# HEAT repeat-containing protein 1 (HEATR1) in Sus scrofa [F1RHL7]

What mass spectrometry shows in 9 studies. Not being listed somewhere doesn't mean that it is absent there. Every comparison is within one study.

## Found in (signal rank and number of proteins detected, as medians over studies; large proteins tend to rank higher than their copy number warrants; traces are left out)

  pancreatic ductal organoids; no. 1900 of 8300 (1 study)
  granulosa cells; no. 1600 of 3700 (2 studies, 1100 to 2200)
  heart left ventricle; no. 1600 of 3500 (1 study)
  anterior pituitary cells; no. 2300 of 6400 (1 study)
  longissimus dorsi muscle; no. 2200 of 5100 (1 study)
  pancreas; no. 2900 of 6900 (1 study)
  peripheral blood mononuclear cells; no. 2000 of 2800 (1 study)
  endometrium; no. 2700 of 5100 (1 study)

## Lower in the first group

  longissimus dorsi muscle of large-body Lijiang pigs | 6 months vs 0 months old, large-body Lijiang pigs | quantified only in large 0 mo (n=3)